# Proteome of fresh ejaculated human spermatozoa (1 to 449 of 4042)

Spermatozoa came from leftover liquefied ejaculates of men attending an andrology laboratory for routine semen analysis. These cells were not frozen, and serve as the reference for comparing two cryopreservation protocols: conventional rapid freezing and vitrification in a medium without penetrating cryoprotectants. Mature sperm are transcriptionally silent cells with a protamine-packed nucleus, an acrosome and a flagellum that is powered largely by glycolysis along the fibrous sheath.

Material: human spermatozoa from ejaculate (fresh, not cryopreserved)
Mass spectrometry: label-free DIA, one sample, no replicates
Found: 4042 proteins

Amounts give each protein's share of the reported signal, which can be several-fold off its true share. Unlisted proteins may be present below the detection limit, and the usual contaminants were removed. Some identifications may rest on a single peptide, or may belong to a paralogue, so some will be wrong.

gene,protein_name,amount (%)
AKAP4,A-kinase anchor protein 4,3.7
GAPDHS,"Glyceraldehyde-3-phosphate dehydrogenase, testis-specific",3
H4C1,Histone H4,2.3
CLU,Clusterin,1.7
ODF1,Outer dense fiber protein 1,1.5
HSP90AB1,Heat shock protein HSP 90-beta,1.2
GSTM3,Glutathione S-transferase Mu 3,1
TUBA8,Tubulin alpha-8 chain,0.93
TUBB4B,Tubulin beta-4B chain,0.91
HSPA2,Heat shock-related 70 kDa protein 2,0.87
AKAP3,A-kinase anchor protein 3,0.79
H2AC1,Histone H2A type 1-A,0.75
TUBA3C,Tubulin alpha-3C chain,0.72
SPANXB1,Sperm protein associated with the nucleus on the X chromosome B1,0.67
HSP90B1,Endoplasmin,0.61
ACR,Acrosin,0.58
GPX4,Phospholipid hydroperoxide glutathione peroxidase GPX4,0.58
PKM,Pyruvate kinase PKM,0.57
EEF1A1,Elongation factor 1-alpha 1,0.55
ACTG1,"Actin, cytoplasmic 2",0.55
CABYR,Calcium-binding tyrosine phosphorylation-regulated protein,0.54
LDHC,L-lactate dehydrogenase C chain,0.52
PDIA3,Protein disulfide-isomerase A3,0.5
DPY19L2,Probable C-mannosyltransferase DPY19L2,0.48
TPI1,Triosephosphate isomerase,0.48
ODF2,Outer dense fiber protein 2,0.45
ROPN1,Ropporin-1A,0.45
MENT,Protein MENT,0.44
LMAN2,Vesicular integral-membrane protein VIP36,0.43
HSPA5,Endoplasmic reticulum chaperone BiP,0.42
GAPDH,Glyceraldehyde-3-phosphate dehydrogenase,0.41
HSP90AA1,Heat shock protein HSP 90-alpha,0.4
SPACA4,Sperm acrosome membrane-associated protein 4,0.4
SPACA1,Sperm acrosome membrane-associated protein 1,0.39
ALDOA,Fructose-bisphosphate aldolase A,0.38
RAB2A,Ras-related protein Rab-2A,0.38
VDAC2,Non-selective voltage-gated ion channel VDAC2,0.37
SCCPDH,Saccharopine dehydrogenase-like oxidoreductase,0.36
H3-7,Histone H3-7,0.35
PRDX6,Peroxiredoxin-6,0.34
H2AZ2,Histone H2A.V,0.33
ATP5F1B,"ATP synthase F(1) complex subunit beta, mitochondrial",0.32
ATP5F1A,"ATP synthase F(1) complex subunit alpha, mitochondrial",0.3
UBB/UBC/RPS27A/…,Polyubiquitin-B,0.29
FAM209B,Protein FAM209B,0.29
XPNPEP3,Xaa-Pro aminopeptidase 3,0.29
MT-CO2,Cytochrome c oxidase subunit 2,0.28
ZPBP,Zona pellucida-binding protein 1,0.27
VDAC3,Non-selective voltage-gated ion channel VDAC3,0.26
ALB,Albumin,0.26
ACP3,Prostatic acid phosphatase,0.26
PGC,Gastricsin,0.26
RAB2B,Ras-related protein Rab-2B,0.25
SPACA9,Sperm acrosome-associated protein 9,0.24
EDDM3B,Epididymal secretory protein E3-beta,0.23
EEF2,Elongation factor 2,0.23
TGM4,Protein-glutamine gamma-glutamyltransferase 4,0.22
EEF1G,Elongation factor 1-gamma,0.22
H1-6,Histone H1t,0.21
SPANXD/SPANXC,Sperm protein associated with the nucleus on the X chromosome D,0.21
SLC25A3,Solute carrier family 25 member 3,0.2
FN1,Fibronectin,0.2
LDHAL6B,L-lactate dehydrogenase A-like 6B,0.2
TUBB6,Tubulin beta-6 chain,0.19
YWHAE,14-3-3 protein epsilon,0.19
PGK2,Phosphoglycerate kinase 2,0.19
HK1,Hexokinase-1,0.19
LDHA,L-lactate dehydrogenase A chain,0.19
PRDX5,"Peroxiredoxin-5, mitochondrial",0.18
ELSPBP1,Epididymal sperm-binding protein 1,0.18
HYOU1,Hypoxia up-regulated protein 1,0.18
TEKT3,Tektin-3,0.18
LRRC37B,Leucine-rich repeat-containing protein 37B,0.17
GLUL,Glutamine synthetase,0.17
SORD,Sorbitol dehydrogenase,0.17
CFL1,Cofilin-1,0.17
HADHB,"Trifunctional enzyme subunit beta, mitochondrial",0.17
YWHAZ,14-3-3 protein zeta/delta,0.16
RPN1,Dolichyl-diphosphooligosaccharide--protein glycosyltransferase subunit 1,0.16
NAMPT,Nicotinamide phosphoribosyltransferase,0.16
PFN1,Profilin-1,0.16
HSPB1,Heat shock protein beta-1,0.16
PGD,"6-phosphogluconate dehydrogenase, decarboxylating",0.16
LPL,Lipoprotein lipase,0.16
KLK3,Prostate-specific antigen,0.16
BANF1,Barrier-to-autointegration factor,0.16
ACRBP,Acrosin-binding protein,0.16
LELP1,Late cornified envelope-like proline-rich protein 1,0.15
ACSL1,Long-chain-fatty-acid--CoA ligase 1,0.15
PRDX1,Peroxiredoxin-1,0.15
ACE,Angiotensin-converting enzyme,0.15
COX5B,"Cytochrome c oxidase subunit 5B, mitochondrial",0.15
SLC25A31,ADP/ATP translocase 4,0.15
DYNLL2,"Dynein light chain 2, cytoplasmic",0.15
AKR1B1,Aldo-keto reductase family 1 member B1,0.15
GSTO2,Glutathione S-transferase omega-2,0.15
SPMIP6,Sperm microtubule inner protein 6,0.15
VARS1,Valine--tRNA ligase,0.15
ENO1,Alpha-enolase,0.14
APMAP,Adipocyte plasma membrane-associated protein,0.14
RUVBL2,RuvB-like 2,0.14
SLPI,Antileukoproteinase,0.14
HSPA8,Heat shock cognate 71 kDa protein,0.14
COX5A,"Cytochrome c oxidase subunit 5A, mitochondrial",0.14
ACTRT2,Actin-related protein T2,0.14
TEKT2,Tektin-2,0.14
DECR1,"2,4-dienoyl-CoA reductase [(3E)-enoyl-CoA-producing], mitochondrial",0.14
CALR,Calreticulin,0.14
TEKT4,Tektin-4,0.14
RUVBL1,RuvB-like 1,0.13
SPACDR,Sperm acrosome developmental regulator,0.13
CKB,Creatine kinase B-type,0.13
HSPD1,"60 kDa heat shock protein, mitochondrial",0.13
CCIN,Calicin,0.13
COX7A2,"Cytochrome c oxidase subunit 7A2, mitochondrial",0.13
ATP5MG,"ATP synthase F(0) complex subunit g, mitochondrial",0.13
HSPE1,"10 kDa heat shock protein, mitochondrial",0.12
TMEM89,Transmembrane protein 89,0.12
CCT8,T-complex protein 1 subunit theta,0.12
HSPA1L,Heat shock 70 kDa protein 1-like,0.12
CALM1/CALM2/CALM3,Calmodulin-1,0.12
CS,"Citrate synthase, mitochondrial",0.12
MTCH2,Mitochondrial carrier homolog 2,0.12
HSPA1A/HSPA1B,Heat shock 70 kDa protein 1A,0.12
ERG28,Ergosterol biosynthetic protein 28 homolog,0.12
S100A8,Protein S100-A8,0.12
GANAB,Neutral alpha-glucosidase AB,0.12
VCP,Transitional endoplasmic reticulum ATPase,0.12
CRISP1,Cysteine-rich secretory protein 1,0.12
CANX,Calnexin,0.12
DLAT,"Dihydrolipoyllysine-residue acetyltransferase component of pyruvate dehydrogenase complex, mitochondrial",0.11
ACAT1,"Acetyl-CoA acetyltransferase, mitochondrial",0.11
NMES1,Normal mucosa of esophagus-specific gene 1 protein,0.11
HADHA,"Trifunctional enzyme subunit alpha, mitochondrial",0.11
COX4I1,"Cytochrome c oxidase subunit 4 isoform 1, mitochondrial",0.11
RAB1B,Ras-related protein Rab-1B,0.11
ADH5,Alcohol dehydrogenase class-3,0.11
SPESP1,Sperm equatorial segment protein 1,0.11
H1-7,Testis-specific H1 histone,0.11
EIF4A1,Eukaryotic initiation factor 4A-I,0.11
MLF1,Myeloid leukemia factor 1,0.11
CAPZA3,F-actin-capping protein subunit alpha-3,0.11
CCT3,T-complex protein 1 subunit gamma,0.11
CCT2,T-complex protein 1 subunit beta,0.11
CAPZB,F-actin-capping protein subunit beta,0.11
UQCRC1,"Cytochrome b-c1 complex subunit 1, mitochondrial",0.11
TMEM190,Transmembrane protein 190,0.11
NUP210L,Nuclear pore membrane glycoprotein 210-like,0.1
PPIA,Peptidyl-prolyl cis-trans isomerase A,0.1
CCT4,T-complex protein 1 subunit delta,0.1
PHGDH,D-3-phosphoglycerate dehydrogenase,0.1
TCP11,T-complex protein 11 homolog,0.1
TMX4,Thioredoxin-related transmembrane protein 4,0.1
PPP1CC,Serine/threonine-protein phosphatase PP1-gamma catalytic subunit,0.099
RNH1,Ribonuclease inhibitor,0.098
ASB6,Ankyrin repeat and SOCS box protein 6,0.097
ROPN1B,Ropporin-1B,0.097
H2BC1,Histone H2B type 1-A,0.096
SPATA31F3,Protein SPATA31F3,0.096
PDHB,"Pyruvate dehydrogenase E1 component subunit beta, mitochondrial",0.096
RPL27A,Large ribosomal subunit protein uL15,0.095
FUNDC2,FUN14 domain-containing protein 2,0.095
SPCS3,Signal peptidase complex subunit 3,0.094
SPACA3,Sperm acrosome membrane-associated protein 3,0.093
CNDP2,Cytosolic non-specific dipeptidase,0.093
ATP1A4,Sodium/potassium-transporting ATPase subunit alpha-4,0.093
MISFA,Mitochondrial sheath formation-associated protein,0.092
IZUMO4,Izumo sperm-egg fusion protein 4,0.092
CLGN,Calmegin,0.092
IPO5,Importin-5,0.089
FASN,Fatty acid synthase,0.089
TEKT5,Tektin-5,0.089
RAN,GTP-binding nuclear protein Ran,0.089
GK3,Glycerol kinase 3,0.089
CD177,CD177 antigen,0.088
ELOB,Elongin-B,0.087
PRDX4,Peroxiredoxin-4,0.087
RAB11B,Ras-related protein Rab-11B,0.087
COX6C,Cytochrome c oxidase subunit 6C,0.087
GK2,Glycerol kinase 2,0.086
RPL10,Large ribosomal subunit protein uL16,0.086
DNAJB8,DnaJ homolog subfamily B member 8,0.085
SPA17,Sperm surface protein Sp17,0.085
TCP1,T-complex protein 1 subunit alpha,0.084
DDOST,Dolichyl-diphosphooligosaccharide--protein glycosyltransferase 48 kDa subunit,0.083
ARMC12,Armadillo repeat-containing protein 12,0.082
TSN,Translin,0.08
OLFM4,Olfactomedin-4,0.078
MDH2,"Malate dehydrogenase, mitochondrial",0.078
TKTL1,Transketolase-like protein 1,0.077
DPCD,Protein DPCD,0.076
CLIC1,Chloride intracellular channel protein 1,0.075
IQCN,IQ domain-containing protein N,0.075
DNAH8,Dynein axonemal heavy chain 8,0.075
TMED10,Transmembrane emp24 domain-containing protein 10,0.074
PFKP,"ATP-dependent 6-phosphofructokinase, platelet type",0.073
CSE1L,Exportin-2,0.073
RPL14,Large ribosomal subunit protein eL14,0.072
HSPA4L,Heat shock 70 kDa protein 4L,0.072
RPS18,Small ribosomal subunit protein uS13,0.071
PCBP2,Poly(rC)-binding protein 2,0.071
ATP5F1C,"ATP synthase F(1) complex subunit gamma, mitochondrial",0.071
ACADM,"Medium-chain specific acyl-CoA dehydrogenase, mitochondrial",0.071
APCS,Serum amyloid P-component,0.07
MYADM,Myeloid-associated differentiation marker,0.07
CARHSP1,Calcium-regulated heat-stable protein 1,0.069
DSTN,Destrin,0.068
LRRC37A,Leucine-rich repeat-containing protein 37A,0.067
EFHC2,EF-hand domain-containing family member C2,0.067
FH,"Fumarate hydratase, mitochondrial",0.067
DAD1,Dolichyl-diphosphooligosaccharide--protein glycosyltransferase subunit DAD1,0.067
MIF,Macrophage migration inhibitory factor,0.067
IPO4,Importin-4,0.067
ERLIN2,Erlin-2,0.067
RPL15,Large ribosomal subunit protein eL15,0.066
H1-4,Histone H1.4,0.066
SLC2A3,"Solute carrier family 2, facilitated glucose transporter member 3",0.066
RPS2,Small ribosomal subunit protein uS5,0.065
CPT1B,"Carnitine O-palmitoyltransferase 1, muscle isoform",0.065
ACO2,"Aconitate hydratase, mitochondrial",0.064
SYPL1,Synaptophysin-like protein 1,0.064
RPL7,Large ribosomal subunit protein uL30,0.064
UQCRC2,"Cytochrome b-c1 complex subunit 2, mitochondrial",0.064
PCBP1,Poly(rC)-binding protein 1,0.063
ANPEP,Aminopeptidase N,0.062
GARIN3,Golgi-associated RAB2 interactor protein 3,0.062
EDDM3A,Epididymal secretory protein E3-alpha,0.062
ACTRT3,Actin-related protein T3,0.062
RPL19,Large ribosomal subunit protein eL19,0.062
CLTC,Clathrin heavy chain 1,0.062
RACK1,Small ribosomal subunit protein RACK1,0.062
CD59,CD59 glycoprotein,0.061
HSP90AB4P,Putative heat shock protein HSP 90-beta 4,0.061
AARSD1,Alanyl-tRNA editing protein Aarsd1,0.061
SSBP1,"Single-stranded DNA-binding protein, mitochondrial",0.06
TMED4,Transmembrane emp24 domain-containing protein 4,0.06
UMOD,Uromodulin,0.06
PHB2,Prohibitin-2,0.059
LAP3,Cytosol aminopeptidase,0.059
SPMIP8,Sperm microtubule inner protein 8,0.059
PRKACA,cAMP-dependent protein kinase catalytic subunit alpha,0.059
DPP4,Dipeptidyl peptidase 4,0.059
LYZL4,Lysozyme-like protein 4,0.059
GPD1L,Glycerol-3-phosphate dehydrogenase 1-like protein,0.059
NSF,Vesicle-fusing ATPase,0.058
IDO1,"Indoleamine 2,3-dioxygenase 1",0.058
CCT5,T-complex protein 1 subunit epsilon,0.058
UQCRH,"Cytochrome b-c1 complex subunit 6, mitochondrial",0.057
LAMA2,Laminin subunit alpha-2,0.057
PSMC6,26S proteasome regulatory subunit 10B,0.057
TEX44,Testis-expressed protein 44,0.057
PDHA2,"Pyruvate dehydrogenase E1 component subunit alpha, testis-specific form, mitochondrial",0.057
CPZ,Carboxypeptidase Z,0.057
HNRNPM,Heterogeneous nuclear ribonucleoprotein M,0.057
RPN2,Dolichyl-diphosphooligosaccharide--protein glycosyltransferase subunit 2,0.056
RPS9,Small ribosomal subunit protein uS4,0.056
UBA1,Ubiquitin-like modifier-activating enzyme 1,0.056
PPIB,Peptidyl-prolyl cis-trans isomerase B,0.056
NUP93,Nuclear pore complex protein Nup93,0.056
CAND1,Cullin-associated NEDD8-dissociated protein 1,0.056
SPATA31F1,Protein SPATA31F1,0.055
DCXR,L-xylulose reductase,0.055
CCT6A,T-complex protein 1 subunit zeta,0.055
GLO1,Lactoylglutathione lyase,0.055
IGHG1,Immunoglobulin heavy constant gamma 1,0.055
RPS3,Small ribosomal subunit protein uS3,0.055
HSPA9,"Stress-70 protein, mitochondrial",0.054
BANF2,Barrier-to-autointegration factor-like protein,0.054
SPEM1,Spermatid maturation protein 1,0.054
SYNGR2,Synaptogyrin-2,0.054
ASRGL1,Isoaspartyl peptidase/L-asparaginase,0.054
ATP1A1,Sodium/potassium-transporting ATPase subunit alpha-1,0.053
PSMC1,26S proteasome regulatory subunit 4,0.053
SLC25A5,ADP/ATP translocase 2,0.053
RPS4X,"Small ribosomal subunit protein eS4, X isoform",0.053
UQCRFS1,"Cytochrome b-c1 complex subunit Rieske, mitochondrial",0.053
KPNB1,Importin subunit beta-1,0.052
PTGES3,Prostaglandin E synthase 3,0.052
GSTP1,Glutathione S-transferase P,0.052
PDIA6,Protein disulfide-isomerase A6,0.052
RPL4,Large ribosomal subunit protein uL4,0.052
GFPT1,Glutamine--fructose-6-phosphate aminotransferase [isomerizing] 1,0.052
HINT1,Adenosine 5'-monophosphoramidase HINT1,0.051
AK1,Adenylate kinase isoenzyme 1,0.051
TOMM34,Mitochondrial import receptor subunit TOM34,0.051
KPNA2,Importin subunit alpha-1,0.051
CD47,Leukocyte surface antigen CD47,0.051
DNPEP,Aspartyl aminopeptidase,0.051
PSMD14,26S proteasome non-ATPase regulatory subunit 14,0.051
TMED9,Transmembrane emp24 domain-containing protein 9,0.051
PTGES,Prostaglandin E synthase,0.05
RPS8,Small ribosomal subunit protein eS8,0.05
RSPH9,Radial spoke head protein 9 homolog,0.05
SLC25A11,Mitochondrial 2-oxoglutarate/malate carrier protein,0.05
DEFB105A,Beta-defensin 105,0.05
HMOX2,Heme oxygenase 2,0.05
SPINT3,Kunitz-type protease inhibitor 3,0.05
SPATA32,Spermatogenesis-associated protein 32,0.05
ATP5PD,"ATP synthase peripheral stalk subunit d, mitochondrial",0.05
HBB,Hemoglobin subunit beta,0.049
GSTM1,Glutathione S-transferase Mu 1,0.049
RPS25,Small ribosomal subunit protein eS25,0.049
HRG,Histidine-rich glycoprotein,0.049
PRKAR1A,cAMP-dependent protein kinase type I-alpha regulatory subunit,0.049
TEKT1,Tektin-1,0.049
RPL17,Large ribosomal subunit protein uL22,0.048
USO1,General vesicular transport factor p115,0.048
PSMD11,26S proteasome non-ATPase regulatory subunit 11,0.048
PDIA4,Protein disulfide-isomerase A4,0.048
ACTA2/ACTG2/ACTC1/…,"Actin, aortic smooth muscle",0.048
EEF1D,Elongation factor 1-delta,0.047
USP5,Ubiquitin carboxyl-terminal hydrolase 5,0.047
PATE1,Prostate and testis expressed protein 1,0.047
CISD1,CDGSH iron-sulfur domain-containing protein 1,0.047
POLD1,DNA polymerase delta catalytic subunit,0.047
YWHAQ,14-3-3 protein theta,0.047
ARF3/ARF1,ADP-ribosylation factor 3,0.047
OAZ3,Ornithine decarboxylase antizyme 3,0.047
CSNK2B,Casein kinase II subunit beta,0.047
CCT7,T-complex protein 1 subunit eta,0.047
ANXA2,Annexin A2,0.047
CYC1,"Cytochrome c1, heme protein, mitochondrial",0.047
TGM2,Protein-glutamine gamma-glutamyltransferase 2,0.046
TBL2,Transducin beta-like protein 2,0.046
CDH1,Cadherin-1,0.046
DLD,"Dihydrolipoyl dehydrogenase, mitochondrial",0.046
GLRX3,Glutaredoxin-3,0.046
RPL18,Large ribosomal subunit protein eL18,0.046
ATP5PO,"ATP synthase peripheral stalk subunit OSCP, mitochondrial",0.046
P4HB,Protein disulfide-isomerase,0.046
MPC2,Mitochondrial pyruvate carrier 2,0.046
WDR1,WD repeat-containing protein 1,0.046
RHOA,Transforming protein RhoA,0.046
ERGIC3,Endoplasmic reticulum-Golgi intermediate compartment protein 3,0.046
RPLP2,Large ribosomal subunit protein P2,0.046
TMEM97,Sigma intracellular receptor 2,0.046
RPL13,Large ribosomal subunit protein eL13,0.046
KLK2,Kallikrein-2,0.045
RPS20,Small ribosomal subunit protein uS10,0.045
APOA4,Apolipoprotein A-IV,0.045
DPEP3,Dipeptidase 3,0.045
HNRNPK,Heterogeneous nuclear ribonucleoprotein K,0.045
PTGR1,Prostaglandin reductase 1,0.045
APOA1,Apolipoprotein A-I,0.044
CA4,Carbonic anhydrase 4,0.044
LZTFL1,Leucine zipper transcription factor-like protein 1,0.044
WFDC8,WAP four-disulfide core domain protein 8,0.044
ATP5ME,"ATP synthase F(0) complex subunit e, mitochondrial",0.044
CCT6B,T-complex protein 1 subunit zeta-2,0.044
PSMD13,26S proteasome non-ATPase regulatory subunit 13,0.043
SAXO1,Stabilizer of axonemal microtubules 1,0.043
UQCRB,Cytochrome b-c1 complex subunit 7,0.043
RPL7A,Large ribosomal subunit protein eL8,0.043
SEC61A2,Protein transport protein Sec61 subunit alpha isoform 2,0.043
RPS6,Small ribosomal subunit protein eS6,0.043
RPL22,Large ribosomal subunit protein eL22,0.043
MYH9,Myosin-9,0.043
RPS16,Small ribosomal subunit protein uS9,0.043
AQP5,Aquaporin-5,0.043
IDH1,Isocitrate dehydrogenase [NADP] cytoplasmic,0.043
OXCT1,"Succinyl-CoA:3-ketoacid coenzyme A transferase 1, mitochondrial",0.043
LIPI,Lipase member I,0.043
FMR1NB,FMR1 neighbor protein,0.042
KRT19,"Keratin, type I cytoskeletal 19",0.042
TMPRSS2,Transmembrane protease serine 2,0.042
SPRYD7,SPRY domain-containing protein 7,0.042
CTSD,Cathepsin D,0.042
DNAJA2,DnaJ homolog subfamily A member 2,0.042
ALDH9A1,4-trimethylaminobutyraldehyde dehydrogenase,0.042
RER1,Protein RER1,0.042
CLTA,Clathrin light chain A,0.042
CFAP20,Cilia- and flagella-associated protein 20,0.042
TKTL2,Transketolase-like protein 2,0.041
ACSL6,Long-chain-fatty-acid--CoA ligase 6,0.041
DYNC1H1,Cytoplasmic dynein 1 heavy chain 1,0.041
GPC1,Glypican-1,0.041
ACTR1A,Alpha-centractin,0.041
RPL31,Large ribosomal subunit protein eL31,0.041
DNAH17,Dynein axonemal heavy chain 17,0.041
ERP44,Endoplasmic reticulum resident protein 44,0.041
SPCS1,Signal peptidase complex subunit 1,0.041
APH1B,Gamma-secretase subunit APH-1B,0.041
SSR1,Translocon-associated protein subunit alpha,0.041
AKR1A1,Aldo-keto reductase family 1 member A1,0.041
PSMC2,26S proteasome regulatory subunit 7,0.04
LMAN1,Protein ERGIC-53,0.04
PRKRA,Interferon-inducible double-stranded RNA-dependent protein kinase activator A,0.04
OGDH,2-oxoglutarate dehydrogenase complex component E1,0.04
CABS1,Calcium-binding and spermatid-specific protein 1,0.04
PRDX2,Peroxiredoxin-2,0.04
PSMA7,Proteasome subunit alpha type-7,0.04
ARF4,ADP-ribosylation factor 4,0.04
RPS26,Small ribosomal subunit protein eS26,0.04
SDHA,"Succinate dehydrogenase [ubiquinone] flavoprotein subunit, mitochondrial",0.039
UBE2N,Ubiquitin-conjugating enzyme E2 N,0.039
PCMT1,Protein-L-isoaspartate(D-aspartate) O-methyltransferase,0.039
DNALI1,Axonemal dynein light intermediate polypeptide 1,0.039
STIP1,Stress-induced-phosphoprotein 1,0.039
ERLIN1,Erlin-1,0.039
RPL36,Large ribosomal subunit protein eL36,0.039
CYB5R3,NADH-cytochrome b5 reductase 3,0.039
PGP,Glycerol-3-phosphate phosphatase,0.039
PCYT2,Ethanolamine-phosphate cytidylyltransferase,0.038
RPLP0,Large ribosomal subunit protein uL10,0.038
PGRMC2,Membrane-associated progesterone receptor component 2,0.038
S100A9,Protein S100-A9,0.038
RNPEP,Aminopeptidase B,0.038
RPS3A,Small ribosomal subunit protein eS1,0.038
PRKAR2A,cAMP-dependent protein kinase type II-alpha regulatory subunit,0.038
PSMA1,Proteasome subunit alpha type-1,0.038
EPRS1,Bifunctional glutamate/proline--tRNA ligase,0.038
BLVRB,Flavin reductase (NADPH),0.038
ST13,Hsc70-interacting protein,0.038
SPCS2,Signal peptidase complex subunit 2,0.038
SPACA5,Sperm acrosome-associated protein 5,0.037
FABP5,Fatty acid-binding protein 5,0.037
FKBP2,Peptidyl-prolyl cis-trans isomerase FKBP2,0.037
SDHB,"Succinate dehydrogenase [ubiquinone] iron-sulfur subunit, mitochondrial",0.037
NT5C1B,Cytosolic 5'-nucleotidase 1B,0.037
COPA,Coatomer subunit alpha,0.037
CD46,Membrane cofactor protein,0.037
RPS14,Small ribosomal subunit protein uS11,0.037
RPS19,Small ribosomal subunit protein eS19,0.037
H1-5,Histone H1.5,0.037
PRKACG,cAMP-dependent protein kinase catalytic subunit gamma,0.037
CIMIP2A,Ciliary microtubule inner protein 2A,0.036
CCDC136,Coiled-coil domain-containing protein 136,0.036
PSME4,Proteasome activator complex subunit 4,0.036
TICAM2/TMED7,TIR domain-containing adapter molecule 2,0.036
ACRV1,Acrosomal protein SP-10,0.036
CRAT,Carnitine O-acetyltransferase,0.036
LAMP1,Lysosome-associated membrane glycoprotein 1,0.036
DARS1,"Aspartate--tRNA ligase, cytoplasmic",0.036
SERPINA1,Alpha-1-antitrypsin,0.036
ANXA3,Annexin A3,0.036
RAB5B,Ras-related protein Rab-5B,0.036
EQTN,Equatorin,0.036
PAICS,Bifunctional phosphoribosylaminoimidazole carboxylase/phosphoribosylaminoimidazole succinocarboxamide synthetase,0.036
SKP1,S-phase kinase-associated protein 1,0.036
RARS1,"Arginine--tRNA ligase, cytoplasmic",0.036
IMMT,MICOS complex subunit MIC60,0.036
EFHC1,EF-hand domain-containing protein 1,0.036
PSMA2,Proteasome subunit alpha type-2,0.036
FKBP4,Peptidyl-prolyl cis-trans isomerase FKBP4,0.036
NPM1,Nucleophosmin,0.036
GNA12/GNA13,Guanine nucleotide-binding protein subunit alpha-12,0.036
PYGB,"Glycogen phosphorylase, brain form",0.036
RPL6,Large ribosomal subunit protein eL6,0.035
BPIFA3,BPI fold-containing family A member 3,0.035

Flagellar structural proteins rank high, including A-kinase anchor proteins 4 and 3, outer dense fiber proteins, CABYR and ropporin. Sperm-specific glycolytic enzymes GAPDHS and LDHC are there too, as are acrosomal proteins such as acrosin and SPACA1. Clusterin is abundant in seminal plasma and is often carried over onto or alongside ejaculated sperm, so it need not be made by the sperm themselves. Values are each protein's share of total measured intensity, not absolute amounts, and the replicates are technical repeats of the same material rather than samples from separate men.